## Arabidopsis thaliana MVD1 – Diphosphomevalonate decarboxylase MVD1, peroxisomal

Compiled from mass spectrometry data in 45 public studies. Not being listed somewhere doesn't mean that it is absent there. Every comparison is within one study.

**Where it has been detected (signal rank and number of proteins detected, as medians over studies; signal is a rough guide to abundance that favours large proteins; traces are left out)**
  root; rank 940 of 5700 (6 studies, 670 to 1600)
  mature pollen; rank 980 of 3700 (1 study)
  cell suspension culture; rank 1100 of 4800 (1 study)
  dry seed; rank 1100 of 2800 (1 study)
  seed; rank 820 of 1400 (3 studies, 600 to 1300)
  seedling; rank 1500 of 4400 (14 studies, middle half 1300 to 1700)
  whole plant; rank 1600 of 4600 (5 studies, 1100 to 4800)
  cultured cells; rank 1500 of 3500 (3 studies, 560 to 2500)
  leaf epidermis; rank 1600 of 3700 (1 study)
  leaf epidermis (Arabidopsis thaliana with Fusarium graminearum); rank 1700 of 3600 (1 study)
  shoot; rank 1900 of 4400 (5 studies, 1300 to 2000)
  leaf; rank 1700 of 3200 (4 studies, 1300 to 2000)
  rosette; rank 1900 of 3800 (3 studies, 900 to 3100)

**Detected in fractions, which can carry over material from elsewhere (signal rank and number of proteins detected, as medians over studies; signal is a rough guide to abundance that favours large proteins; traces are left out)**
  hypocotyl, cytosol; rank 220 of 2900 (1 study)
  cell suspension culture, soluble fraction; rank 580 of 6000 (1 study)
  seed, monosomes; rank 1600 of 6300 (1 study)

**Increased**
  150 mM NaCl for 2 days vs untreated, in Col-0, in seedlings of Arabidopsis thaliana Col-0: 1.5x (n=3)
  lincomycin vs untreated, in Col-0, in 6-day-old Arabidopsis thaliana Col-0 seedlings: 1.7x (n=3)
  nitrogen starvation vs control with nitrogen, in Arabidopsis thaliana Col-0 plants: 2.1x (n=4)
  nitrogen starvation vs control with nitrogen, in atg5 knockout, in Arabidopsis thaliana plants: 1.7x (n=4)
  nitrogen starvation vs control with nitrogen, in atg7 knockout, in Arabidopsis thaliana plants: 1.5x (n=4)
  nitrogen starvation vs control with nitrogen, in atg8 nine-gene mutant, in Arabidopsis thaliana plants: 1.6x (n=4)